# Saccharomyces cerevisiae U4/U6 snRNA-associated-splicing factor PRP24 (PRP24)

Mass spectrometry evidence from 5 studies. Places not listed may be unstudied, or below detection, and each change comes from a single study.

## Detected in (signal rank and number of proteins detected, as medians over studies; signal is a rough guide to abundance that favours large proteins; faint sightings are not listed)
cultured cells: rank 2700 of 4400 (4 studies, 1800 to 3900)

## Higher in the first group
desiccated and rehydrated soluble fraction vs total lysate, in clarified lysate of Saccharomyces cerevisiae BY4742 cells from log-phase culture: 1.5× (n=3)

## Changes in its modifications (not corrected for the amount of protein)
S19 phosphorylation (P49960): nitrogen starvation vs exponential growth, wild type, in Saccharomyces cerevisiae wild-type cells grown in synthetic dextrose complete medium: 1.8× higher (n=6)